# Glycinin G5 (GY5) in Glycine max

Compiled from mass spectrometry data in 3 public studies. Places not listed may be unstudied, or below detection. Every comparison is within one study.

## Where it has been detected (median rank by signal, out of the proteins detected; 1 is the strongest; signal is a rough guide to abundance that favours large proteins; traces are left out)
• alternative protein food [#2 of 4300 (1 study)]
• tempeh (microbial community with Glycine max) [#6 of 1100 (1 study)]
• seed [#11 of 3500 (1 study)]
• miso (microbial community with Glycine max) [#11 of 1200 (1 study)]
• soy sauce (microbial community with Glycine max) [#22 of 67 (1 study)]